Title: Calmodulin (CTHT_0067840) in Chaetomium thermophilum

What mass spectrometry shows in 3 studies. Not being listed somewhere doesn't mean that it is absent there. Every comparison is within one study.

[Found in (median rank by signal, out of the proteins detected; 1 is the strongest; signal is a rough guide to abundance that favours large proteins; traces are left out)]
- cultured cells; rank 190 of 5000 (1 study)
- mycelium; rank 520 of 3700 (1 study)

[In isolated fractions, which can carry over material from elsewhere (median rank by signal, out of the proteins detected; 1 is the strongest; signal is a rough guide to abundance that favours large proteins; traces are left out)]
- cultured cells, high-molecular-weight SEC fractions; rank 140 of 3000 (1 study)